# LOC100283382 Peroxidase in Zea mays [B6THU9]

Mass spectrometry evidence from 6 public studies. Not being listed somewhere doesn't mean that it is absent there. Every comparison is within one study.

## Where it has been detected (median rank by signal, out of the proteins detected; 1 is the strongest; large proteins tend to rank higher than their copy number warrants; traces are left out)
• root (Zea mays with Herbaspirillum seropedicae) — no. 21 of 1000 (1 study)
• root — no. 150 of 1600 (4 studies, 40 to 910)
• leaf — no. 680 of 1600 (2 studies, 290 to 1100)

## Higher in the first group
• water stress vs well-watered [leaves of drought-sensitive popcorn inbred line L61 (Zea mays var. everta)]: 2-fold (n=3)

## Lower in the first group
• PEG osmotic stress vs control in tolerant line [leaves of popcorn maize seedlings of the osmotic-tolerant inbred line 1824-2]: 7.6-fold (n=3)
• PEG osmotic stress vs control in sensitive line [leaves of popcorn maize seedlings of the osmotic-sensitive inbred line 1877-3]: 3.6-fold (n=3)